Chlorocebus sabaeus ATP5F1D (ATP synthase F1 subunit delta)

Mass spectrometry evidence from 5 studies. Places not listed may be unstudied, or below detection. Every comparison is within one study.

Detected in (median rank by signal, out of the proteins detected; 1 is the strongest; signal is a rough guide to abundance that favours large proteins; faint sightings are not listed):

COS-7 cells — no. 150 of 7900 (1 study)
Vero E6 cells (Chlorocebus sabaeus with Severe acute respiratory syndrome coronavirus 2) — no. 2200 of 4300 (4 studies, 560 to 3100)
Vero E6 cells — no. 2500 of 5100 (2 studies, 1500 to 3500)